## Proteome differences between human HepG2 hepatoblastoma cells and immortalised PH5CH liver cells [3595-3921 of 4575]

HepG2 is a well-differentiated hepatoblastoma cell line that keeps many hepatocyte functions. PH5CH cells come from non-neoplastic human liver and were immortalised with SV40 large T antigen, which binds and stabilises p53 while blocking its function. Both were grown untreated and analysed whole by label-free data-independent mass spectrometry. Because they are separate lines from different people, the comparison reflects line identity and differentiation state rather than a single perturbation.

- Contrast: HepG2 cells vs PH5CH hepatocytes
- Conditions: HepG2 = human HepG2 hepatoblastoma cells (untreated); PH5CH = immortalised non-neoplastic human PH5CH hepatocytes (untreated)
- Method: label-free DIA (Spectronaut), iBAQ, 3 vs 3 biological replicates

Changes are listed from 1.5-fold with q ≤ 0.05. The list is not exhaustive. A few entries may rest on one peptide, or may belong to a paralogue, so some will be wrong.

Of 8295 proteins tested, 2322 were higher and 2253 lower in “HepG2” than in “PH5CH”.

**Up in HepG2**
Gene name	Protein	Fold	Replicates agreeing
PTPRA	Receptor-type tyrosine-protein phosphatase alpha	1.8×	3/3
FSAF1	40S small subunit processome assembly factor 1	1.8×	3/3
COG1	Conserved oligomeric Golgi complex subunit 1	1.8×	3/3
P3H3	Prolyl 3-hydroxylase 3	1.8×	3/3
PDPK1	3-phosphoinositide-dependent protein kinase 1	1.8×	3/3
MRPL16	Large ribosomal subunit protein uL16m	1.8×	3/3
SUOX	Sulfite oxidase, mitochondrial	1.8×	3/3
MRPL18	Large ribosomal subunit protein uL18m	1.8×	3/3
DDX52	Probable ATP-dependent RNA helicase DDX52	1.8×	3/3
SMARCC1	SWI/SNF complex subunit SMARCC1	1.8×	3/3
PLCD3	1-phosphatidylinositol 4,5-bisphosphate phosphodiesterase delta-3	1.8×	3/3
NOMO1	BOS complex subunit NOMO1	1.8×	3/3
EYA3	Protein phosphatase EYA3	1.8×	3/3
CERS5	Ceramide synthase 5	1.8×	3/3
KLHL9	Kelch-like protein 9	1.8×	3/3
SEC24D	Protein transport protein Sec24D	1.8×	3/3
ATG9A	Autophagy-related protein 9A	1.8×	3/3
PMM2	Phosphomannomutase 2	1.8×	3/3
TSN	Translin	1.8×	3/3
PSME4	Proteasome activator complex subunit 4	1.8×	3/3
WARS2	Tryptophan--tRNA ligase, mitochondrial	1.8×	3/3
ILVBL	2-hydroxyacyl-CoA lyase 2	1.8×	3/3
MYADM	Myeloid-associated differentiation marker	1.8×	3/3
EPB41L3	Band 4.1-like protein 3	1.8×	3/3
TOMM40	Mitochondrial import receptor subunit TOM40 homolog	1.8×	3/3
BCS1L	Mitochondrial chaperone BCS1	1.8×	3/3
MCRIP2	MAPK regulated corepressor interacting protein 2	1.8×	3/3
VIPAS39	Spermatogenesis-defective protein 39 homolog	1.8×	3/3
UQCRFS1	Cytochrome b-c1 complex subunit Rieske, mitochondrial	1.8×	3/3
OSBP	Oxysterol-binding protein 1	1.8×	3/3
ZKSCAN1	Zinc finger protein with KRAB and SCAN domains 1	1.8×	3/3
CCNYL1	Cyclin-Y-like protein 1	1.8×	3/3
FAM171A1	Protein FAM171A1	1.8×	3/3
AARS1	Alanine--tRNA ligase, cytoplasmic	1.8×	3/3
AP3M2	AP-3 complex subunit mu-2	1.8×	3/3
MAVS	Mitochondrial antiviral-signaling protein	1.8×	3/3
DBT	Lipoamide acyltransferase component of branched-chain alpha-keto acid dehydrogenase complex, mitochondrial	1.8×	3/3
TSFM	Elongation factor Ts, mitochondrial	1.8×	3/3
TRIM25	E3 ubiquitin/ISG15 ligase TRIM25	1.8×	3/3
SNX5	Sorting nexin-5	1.8×	3/3
UBP1	Upstream-binding protein 1	1.8×	3/3
ARFRP1	ADP-ribosylation factor-related protein 1	1.8×	3/3
UROD	Uroporphyrinogen decarboxylase	1.8×	3/3
ALAS1	5-aminolevulinate synthase, non-specific, mitochondrial	1.8×	3/3
PIGU	GPI-anchor transamidase component PIGU	1.8×	3/3
ELP3	Elongator complex protein 3	1.8×	3/3
DNAJC19	Mitochondrial import inner membrane translocase subunit TIM14	1.8×	3/3
QNG1	Queuosine 5'-phosphate N-glycosylase/hydrolase	1.8×	3/3
SDF2L1	Stromal cell-derived factor 2-like protein 1	1.8×	3/3
DAP3	Small ribosomal subunit protein mS29	1.8×	3/3
TOMM22	Mitochondrial import receptor subunit TOM22 homolog	1.8×	3/3
AGPAT1	1-acyl-sn-glycerol-3-phosphate acyltransferase alpha	1.8×	3/3
LGALS3BP	Galectin-3-binding protein	1.8×	3/3
AFDN	Afadin	1.8×	3/3
MRNIP	MRN complex-interacting protein	1.8×	3/3
USP11	Ubiquitin carboxyl-terminal hydrolase 11	1.8×	3/3
MRPL49	Large ribosomal subunit protein mL49	1.8×	3/3
QARS1	Glutamine--tRNA ligase	1.8×	3/3
RFT1	Man(5)GlcNAc(2)-PP-dolichol translocation protein RFT1	1.8×	3/3
CHCHD7	Coiled-coil-helix-coiled-coil-helix domain-containing protein 7	1.8×	3/3
COA3	Cytochrome c oxidase assembly factor 3 homolog, mitochondrial	1.8×	3/3
ATP5MG	ATP synthase F(0) complex subunit g, mitochondrial	1.8×	3/3
SERPINF1	Pigment epithelium-derived factor	1.8×	3/3
TOMM5	Mitochondrial import receptor subunit TOM5 homolog	1.8×	3/3
ZC3HAV1L	Zinc finger CCCH-type antiviral protein 1-like	1.8×	3/3
FASN	Fatty acid synthase	1.8×	3/3
AARS2	Alanine--tRNA ligase, mitochondrial	1.8×	3/3
ANO6	Anoctamin-6	1.8×	3/3
ENGASE	Cytosolic endo-beta-N-acetylglucosaminidase	1.8×	3/3
SHMT1	Serine hydroxymethyltransferase, cytosolic	1.8×	3/3
PSMB2	Proteasome subunit beta type-2	1.8×	3/3
ARL2BP	ADP-ribosylation factor-like protein 2-binding protein	1.8×	3/3
POFUT1	GDP-fucose protein O-fucosyltransferase 1	1.8×	3/3
PSPH	Phosphoserine phosphatase	1.8×	3/3
RTCA	RNA 3'-terminal phosphate cyclase	1.8×	3/3
RBCK1	RanBP-type and C3HC4-type zinc finger-containing protein 1	1.8×	3/3
FTSJ3	pre-rRNA 2'-O-ribose RNA methyltransferase FTSJ3	1.8×	3/3
MTG1	Mitochondrial ribosome-associated GTPase 1	1.8×	3/3
DPM1	Dolichol-phosphate mannosyltransferase subunit 1	1.8×	3/3
TSPAN6	Tetraspanin-6	1.8×	3/3
PTGES2	Prostaglandin E synthase 2	1.8×	3/3
FAM20B	Glycosaminoglycan xylosylkinase	1.8×	3/3
OARD1	ADP-ribose glycohydrolase OARD1	1.8×	3/3
RAB5C	Ras-related protein Rab-5C	1.8×	3/3
PDE3B	cGMP-inhibited 3',5'-cyclic phosphodiesterase 3B	1.8×	3/3
MDN1	Midasin	1.8×	3/3
ERLIN1	Erlin-1	1.8×	3/3
METTL9	Protein-L-histidine N-pros-methyltransferase	1.8×	3/3
QSOX2	Sulfhydryl oxidase 2	1.8×	3/3
PHB2	Prohibitin-2	1.8×	3/3
SDHD	Succinate dehydrogenase [ubiquinone] cytochrome b small subunit, mitochondrial	1.8×	3/3
VPS8	Vacuolar protein sorting-associated protein 8 homolog	1.8×	3/3
ZNF362	Zinc finger protein 362	1.8×	3/3
TMEM87A	Transmembrane protein 87A	1.8×	3/3
MRPL53	Large ribosomal subunit protein mL53	1.8×	3/3
SSR3	Translocon-associated protein subunit gamma	1.8×	3/3
NOC2L	Nucleolar complex protein 2 homolog	1.8×	3/3
SLC12A7	Solute carrier family 12 member 7	1.8×	3/3
MLX	Max-like protein X	1.8×	3/3
SAC3D1	SAC3 domain-containing protein 1	1.8×	3/3
NT5DC2	5'-nucleotidase domain-containing protein 2	1.8×	3/3
ZBTB8OS	Protein archease	1.8×	3/3
DDX18	ATP-dependent RNA helicase DDX18	1.8×	3/3
CMTR1	Cap-specific mRNA (nucleoside-2'-O-)-methyltransferase 1	1.8×	3/3
KYAT1	Kynurenine--oxoglutarate transaminase 1	1.8×	3/3
ABCB10	ATP-binding cassette sub-family B member 10, mitochondrial	1.8×	3/3
CUL5	Cullin-5	1.8×	3/3
MRPL9	Large ribosomal subunit protein bL9m	1.8×	3/3
PARP9	Protein mono-ADP-ribosyltransferase PARP9	1.8×	3/3
CPSF4	Cleavage and polyadenylation specificity factor subunit 4	1.8×	3/3
SLC39A7	Zinc transporter SLC39A7	1.8×	3/3
DNAJC10	DnaJ homolog subfamily C member 10	1.8×	3/3
IST1	IST1 homolog	1.8×	3/3
TRUB2	Pseudouridylate synthase TRUB2, mitochondrial	1.8×	3/3
PMPCB	Mitochondrial-processing peptidase subunit beta	1.8×	3/3
RANBP3	Ran-binding protein 3	1.8×	3/3
GPATCH1	G patch domain-containing protein 1	1.8×	3/3
CCNY	Cyclin-Y	1.8×	3/3
SGPL1	Sphingosine-1-phosphate lyase 1	1.8×	3/3
ADSL	Adenylosuccinate lyase	1.8×	3/3
HAPLN1	Hyaluronan and proteoglycan link protein 1	1.8×	3/3
USP13	Ubiquitin carboxyl-terminal hydrolase 13	1.8×	3/3
JADE3	Protein Jade-3	1.8×	3/3
GADD45GIP1	Large ribosomal subunit protein mL64	1.8×	3/3
MTOR	Serine/threonine-protein kinase mTOR	1.8×	3/3
F11R	Junctional adhesion molecule A	1.7×	3/3
RBM8A	RNA-binding protein 8A	1.7×	3/3
ACAD11	Acyl-CoA dehydrogenase family member 11	1.7×	3/3
TFCP2	Alpha-globin transcription factor CP2	1.7×	3/3
ZNF692	Zinc finger protein 692	1.7×	3/3
PNPT1	Polyribonucleotide nucleotidyltransferase 1, mitochondrial	1.7×	3/3
MRPL13	Large ribosomal subunit protein uL13m	1.7×	3/3
MRPS18A	Large ribosomal subunit protein mL66	1.7×	3/3
PES1	Pescadillo homolog	1.7×	3/3
SIL1	Nucleotide exchange factor SIL1	1.7×	3/3
PRDX4	Peroxiredoxin-4	1.7×	3/3
NDUFB1	NADH dehydrogenase [ubiquinone] 1 beta subcomplex subunit 1	1.7×	3/3
ANKRD16	Ankyrin repeat domain-containing protein 16	1.7×	3/3
PRMT7	Protein arginine N-methyltransferase 7	1.7×	3/3
MRPL40	Large ribosomal subunit protein mL40	1.7×	3/3
NARS1	Asparagine--tRNA ligase, cytoplasmic	1.7×	3/3
DECR1	2,4-dienoyl-CoA reductase [(3E)-enoyl-CoA-producing], mitochondrial	1.7×	3/3
NIFK	MKI67 FHA domain-interacting nucleolar phosphoprotein	1.7×	3/3
MCRIP1	Mapk-regulated corepressor-interacting protein 1	1.7×	3/3
SMN1	Survival motor neuron protein	1.7×	3/3
MLEC	Malectin	1.7×	3/3
HEATR1	HEAT repeat-containing protein 1	1.7×	3/3
TRIP4	Activating signal cointegrator 1	1.7×	3/3
C8orf82	UPF0598 protein C8orf82	1.7×	3/3
AP3B2	AP-3 complex subunit beta-2	1.7×	3/3
NDUFAF2	NADH dehydrogenase [ubiquinone] 1 alpha subcomplex assembly factor 2	1.7×	3/3
SKIC2	Superkiller complex protein 2	1.7×	3/3
NME1	Nucleoside diphosphate kinase A	1.7×	3/3
ALG9	Alpha-1,2-mannosyltransferase ALG9	1.7×	3/3
ITPRID2	Protein ITPRID2	1.7×	3/3
PNKP	Bifunctional polynucleotide phosphatase/kinase	1.7×	3/3
WWC2	Protein WWC2	1.7×	3/3
PYGL	Glycogen phosphorylase, liver form	1.7×	3/3
LGSN	Lengsin	1.7×	3/3
ZFAND2B	AN1-type zinc finger protein 2B	1.7×	3/3
PTP4A1	Protein tyrosine phosphatase type IVA 1	1.7×	3/3
LMF2	Lipase maturation factor 2	1.7×	3/3
SAMHD1	Deoxynucleoside triphosphate triphosphohydrolase SAMHD1	1.7×	3/3
HMGXB4	HMG domain-containing protein 4	1.7×	3/3

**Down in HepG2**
Gene	Description	Fold	Replicates agreeing
PKLR	Pyruvate kinase PKLR	1.8×	3/3
SELENOT	Thioredoxin reductase-like selenoprotein T	1.8×	3/3
MAPT	Microtubule-associated protein tau	1.8×	3/3
SEPTIN11	Septin-11	1.8×	3/3
BAZ1B	Tyrosine-protein kinase BAZ1B	1.8×	3/3
SDCBP2	Syntenin-2	1.8×	3/3
PAN3	PAN2-PAN3 deadenylation complex subunit PAN3	1.8×	3/3
TBC1D9B	TBC1 domain family member 9B	1.8×	3/3
NFATC2IP	NFATC2-interacting protein	1.8×	3/3
ATG4A	Cysteine protease ATG4A	1.8×	3/3
TCIRG1	V-type proton ATPase 116 kDa subunit a 3	1.8×	3/3
GTF2A2	Transcription initiation factor IIA subunit 2	1.8×	3/3
CD320	CD320 antigen	1.8×	3/3
GNL3L	Guanine nucleotide-binding protein-like 3-like protein	1.8×	3/3
CAP2	Adenylyl cyclase-associated protein 2	1.8×	3/3
DEGS1	Sphingolipid delta(4)-desaturase DES1	1.8×	3/3
MBNL1	Muscleblind-like protein 1	1.8×	3/3
STK38	Serine/threonine-protein kinase 38	1.8×	3/3
FBH1	F-box DNA helicase 1	1.8×	3/3
KLHL11	Kelch-like protein 11	1.8×	3/3
LIX1L	LIX1-like protein	1.8×	3/3
EPHA5	Ephrin type-A receptor 5	1.8×	3/3
TMEM102	Transmembrane protein 102	1.8×	3/3
HPS6	BLOC-2 complex member HPS6	1.8×	3/3
NUP153	Nuclear pore complex protein Nup153	1.8×	3/3
AP5Z1	AP-5 complex subunit zeta-1	1.8×	3/3
LARP4B	La-related protein 4B	1.8×	3/3
HECTD3	E3 ubiquitin-protein ligase HECTD3	1.8×	3/3
PEX1	Peroxisomal ATPase PEX1	1.8×	3/3
SSH3	Protein phosphatase Slingshot homolog 3	1.8×	3/3
ANXA11	Annexin A11	1.8×	3/3
PPP6C	Serine/threonine-protein phosphatase 6 catalytic subunit	1.8×	3/3
MTR	Methionine synthase	1.8×	3/3
NKTR	NK-tumor recognition protein	1.8×	3/3
COMMD3	COMM domain-containing protein 3	1.8×	3/3
DVL2	Segment polarity protein dishevelled homolog DVL-2	1.8×	3/3
KIF2A	Kinesin-like protein KIF2A	1.8×	3/3
RBBP7	Histone-binding protein RBBP7	1.8×	3/3
RIF1	Telomere-associated protein RIF1	1.8×	3/3
GTPBP8	GTP-binding protein 8	1.8×	3/3
ABCC4	ATP-binding cassette sub-family C member 4	1.8×	3/3
EIF4G1	Eukaryotic translation initiation factor 4 gamma 1	1.8×	3/3
RRAGC	Ras-related GTP-binding protein C	1.8×	3/3
CENPQ	Centromere protein Q	1.8×	3/3
CCDC50	Coiled-coil domain-containing protein 50	1.8×	3/3
MFSD10	Major facilitator superfamily domain-containing protein 10	1.8×	3/3
ANTXR1	Anthrax toxin receptor 1	1.8×	3/3
KDM2A	Lysine-specific demethylase 2A	1.8×	3/3
CHFR	E3 ubiquitin-protein ligase CHFR	1.8×	3/3
MPDZ	Multiple PDZ domain protein	1.8×	3/3
PARVA	Alpha-parvin	1.8×	3/3
MAPKAPK2	MAP kinase-activated protein kinase 2	1.8×	3/3
RBBP8	DNA endonuclease RBBP8	1.8×	3/3
AK5	Adenylate kinase isoenzyme 5	1.8×	3/3
BRAP	BRCA1-associated protein	1.8×	3/3
MRRF	Ribosome-recycling factor, mitochondrial	1.8×	3/3
ADNP	Activity-dependent neuroprotector homeobox protein	1.8×	3/3
GOLM2	Protein GOLM2	1.8×	3/3
CIZ1	Cip1-interacting zinc finger protein	1.8×	3/3
XIAP	E3 ubiquitin-protein ligase XIAP	1.8×	3/3
UBAP2L	Ubiquitin-associated protein 2-like	1.8×	3/3
NUFIP2	FMR1-interacting protein NUFIP2	1.8×	3/3
MAX	Protein max	1.8×	3/3
RAB8B	Ras-related protein Rab-8B	1.8×	3/3
ATP6V0C	V-type proton ATPase 16 kDa proteolipid subunit c	1.8×	3/3
KIF22	Kinesin-like protein KIF22	1.8×	3/3
CUL2	Cullin-2	1.8×	3/3
LSG1	Large subunit GTPase 1 homolog	1.8×	3/3
SQOR	Sulfide:quinone oxidoreductase, mitochondrial	1.8×	3/3
ZNF384	Zinc finger protein 384	1.8×	3/3
ZMYM2	Zinc finger MYM-type protein 2	1.8×	3/3
ROCK1	Rho-associated protein kinase 1	1.8×	3/3
PALS2	Protein PALS2	1.8×	3/3
ATR	Serine/threonine-protein kinase ATR	1.8×	3/3
ACTMAP	Actin maturation protease	1.8×	3/3
ANKFY1	Rabankyrin-5	1.8×	3/3
RBPMS	RNA-binding protein with multiple splicing	1.8×	3/3
NABP2	SOSS complex subunit B1	1.8×	3/3
SNAPIN	SNARE-associated protein Snapin	1.7×	3/3
AFTPH	Aftiphilin	1.7×	3/3
MIS12	Protein MIS12 homolog	1.7×	3/3
NAGK	N-acetyl-D-glucosamine kinase	1.7×	3/3
STIP1	Stress-induced-phosphoprotein 1	1.7×	3/3
SKP1	S-phase kinase-associated protein 1	1.7×	3/3
STX10	Syntaxin-10	1.7×	3/3
UBE2Q1	Ubiquitin-conjugating enzyme E2 Q1	1.7×	3/3
MYCBP	c-Myc-binding protein	1.7×	3/3
NUMB	Protein numb homolog	1.7×	3/3
TUT1	Speckle targeted PIP5K1A-regulated poly(A) polymerase	1.7×	3/3
PATL1	Protein PAT1 homolog 1	1.7×	3/3
SCAF11	Protein SCAF11	1.7×	3/3
DIAPH1	Protein diaphanous homolog 1	1.7×	3/3
BRD4	Bromodomain-containing protein 4	1.7×	3/3
HSF1	Heat shock factor protein 1	1.7×	3/3
MMGT1	ER membrane protein complex subunit 5	1.7×	3/3
RRN3	RNA polymerase I-specific transcription initiation factor RRN3	1.7×	3/3
DDX50	ATP-dependent RNA helicase DDX50	1.7×	3/3
BCAP31	B-cell receptor-associated protein 31	1.7×	3/3
ALKBH4	Alpha-ketoglutarate-dependent dioxygenase alkB homolog 4	1.7×	3/3
COPS8	COP9 signalosome complex subunit 8	1.7×	3/3
NECTIN2	Nectin-2	1.7×	3/3
TATDN3	Deoxyribonuclease TATDN3	1.7×	3/3
ADISSP	Adipose-secreted signaling protein	1.7×	3/3
DUSP12	Dual specificity protein phosphatase 12	1.7×	3/3
ARL2	ADP-ribosylation factor-like protein 2	1.7×	3/3
PRKCI	Protein kinase C iota type	1.7×	3/3
MLKL	Mixed lineage kinase domain-like protein	1.7×	3/3
PFN3	Profilin-3	1.7×	3/3
BRAT1	Integrator complex assembly factor BRAT1	1.7×	3/3
RPA1	Replication protein A 70 kDa DNA-binding subunit	1.7×	3/3
MTMR6	Phosphatidylinositol-3,5-bisphosphate 3-phosphatase MTMR6	1.7×	3/3
UPRT	Uracil phosphoribosyltransferase homolog	1.7×	3/3
THUMPD3	tRNA (guanine(6)-N(2))-methyltransferase THUMP3	1.7×	3/3
LIN7A	Protein lin-7 homolog A	1.7×	3/3
AGPAT4	1-acyl-sn-glycerol-3-phosphate acyltransferase delta	1.7×	3/3
ARRB2	Beta-arrestin-2	1.7×	3/3
PXN	Paxillin	1.7×	3/3
RNASEH2A	Ribonuclease H2 subunit A	1.7×	3/3
OTUD4	OTU domain-containing protein 4	1.7×	3/3
MYO1F	Unconventional myosin-If	1.7×	3/3
ALS2	Alsin	1.7×	3/3
BNIP1	Vesicle transport protein SEC20	1.7×	3/3
SSBP1	Single-stranded DNA-binding protein, mitochondrial	1.7×	3/3
NAA15	N-alpha-acetyltransferase 15, NatA auxiliary subunit	1.7×	3/3
B2M	Beta-2-microglobulin	1.7×	3/3
MAP1LC3A	Microtubule-associated protein 1 light chain 3 alpha	1.7×	3/3
RRP15	RRP15-like protein	1.7×	3/3
PPIH	Peptidyl-prolyl cis-trans isomerase H	1.7×	3/3
SNX3	Sorting nexin-3	1.7×	3/3
HDAC3	Histone deacetylase 3	1.7×	3/3
PPP1R12A	Protein phosphatase 1 regulatory subunit 12A	1.7×	3/3
TMEM161A	Transmembrane protein 161A	1.7×	3/3
PTAR1	Protein prenyltransferase alpha subunit repeat-containing protein 1	1.7×	3/3
GPALPP1	GPALPP motifs-containing protein 1	1.7×	3/3
INPPL1	Phosphatidylinositol 3,4,5-trisphosphate 5-phosphatase 2	1.7×	3/3
ATP6V1C1	V-type proton ATPase subunit C 1	1.7×	3/3
OCIAD1	OCIA domain-containing protein 1	1.7×	3/3
PWWP2A	PWWP domain-containing protein 2A	1.7×	3/3
ZNF598	E3 ubiquitin-protein ligase ZNF598	1.7×	3/3
FAM53C	Protein FAM53C	1.7×	3/3
INAVA	Innate immunity activator protein	1.7×	3/3
GNAI1	Guanine nucleotide-binding protein G(i) subunit alpha-1	1.7×	3/3
TMEM184C	Transmembrane protein 184C	1.7×	2/2
NR2F1	COUP transcription factor 1	1.7×	3/3
CHUK	Inhibitor of nuclear factor kappa-B kinase subunit alpha	1.7×	3/3
DNAJC2	DnaJ homolog subfamily C member 2	1.7×	3/3
EML3	Echinoderm microtubule-associated protein-like 3	1.7×	3/3
ZNF280C	Zinc finger protein 280C	1.7×	3/3
USP8	Ubiquitin carboxyl-terminal hydrolase 8	1.7×	3/3
SIRT1	NAD-dependent protein deacetylase sirtuin-1	1.7×	3/3
GPKOW	G-patch domain and KOW motifs-containing protein	1.7×	3/3
IKBKB	Inhibitor of nuclear factor kappa-B kinase subunit beta	1.7×	3/3
PAK1	Serine/threonine-protein kinase PAK 1	1.7×	3/3
UBE3C	Ubiquitin-protein ligase E3C	1.7×	3/3
CDC37	Hsp90 co-chaperone Cdc37	1.7×	3/3
AP3S2	AP-3 complex subunit sigma-2	1.7×	3/3
UAP1	UDP-N-acetylhexosamine pyrophosphorylase	1.7×	3/3
MOB1A	MOB kinase activator 1A	1.7×	3/3
TMEM169	Transmembrane protein 169	1.7×	3/3
RNF20	E3 ubiquitin-protein ligase BRE1A	1.7×	3/3
SIN3B	Paired amphipathic helix protein Sin3b	1.7×	3/3
PIR	Pirin	1.7×	3/3
ACOT7	Cytosolic acyl coenzyme A thioester hydrolase	1.7×	3/3